== Mycobacterium marinum PPE family protein (MMAR_5448) ==

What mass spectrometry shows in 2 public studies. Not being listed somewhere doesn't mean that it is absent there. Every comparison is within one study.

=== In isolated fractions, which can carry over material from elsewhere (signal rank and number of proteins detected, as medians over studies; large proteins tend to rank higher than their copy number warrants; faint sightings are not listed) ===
- cultured cells, culture medium [no. 510 of 1800 (1 study)]

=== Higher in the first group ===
- surface-associated protein fraction (Genapol X-080 extract) of Mycobacterium marinum cultures | pecA deletion vs wild type | 4.1-fold (n=3)
- surface-associated protein fraction (Genapol X-080 extract) of Mycobacterium marinum cultures | pecA/pecB/pecC triple frameshift mutant vs wild type | 4-fold (n=3)